Bcl-2 Bcl-2 homology region 1-3 domain-containing protein (EGM_09955), Macaca fascicularis

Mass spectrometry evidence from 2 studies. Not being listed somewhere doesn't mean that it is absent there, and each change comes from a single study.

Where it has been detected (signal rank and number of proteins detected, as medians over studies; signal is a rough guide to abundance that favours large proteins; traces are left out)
liver | rank 2300 of 4300 (1 study)
spinal cord | rank 2700 of 5200 (1 study)
cerebral cortex | rank 3600 of 5300 (1 study)